## Schizosaccharomyces pombe plb3, Probable lysophospholipase 3 [O13857]

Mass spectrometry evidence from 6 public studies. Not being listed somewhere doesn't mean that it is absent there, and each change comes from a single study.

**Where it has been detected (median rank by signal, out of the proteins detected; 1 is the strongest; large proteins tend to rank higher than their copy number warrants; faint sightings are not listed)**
- cultured cells | #810 of 2400 (4 studies, 540 to 1300)

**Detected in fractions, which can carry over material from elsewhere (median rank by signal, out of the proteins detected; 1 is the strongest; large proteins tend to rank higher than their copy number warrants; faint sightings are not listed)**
- cultured cells, culture medium | #95 of 2800 (1 study)

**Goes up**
- phosphate starvation for 12 h vs phosphate-replete medium — culture medium of Schizosaccharomyces pombe cells grown in defined synthetic medium for 12 h — 1.6x (n=3)

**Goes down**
- thiamine (6 h, slp1 repression) vs 0 h — fission yeast p41-nmt1:slp1 cells grown in EMM — 1.7x (n=4)
- phosphate-free medium for 8 h vs before starvation — Schizosaccharomyces pombe whole-cell lysates — 1.5x
- phosphate-free medium for 12 h vs before starvation — Schizosaccharomyces pombe whole-cell lysates — 1.8x
- phosphate-free medium for 24 h vs before starvation — Schizosaccharomyces pombe whole-cell lysates — 1.9x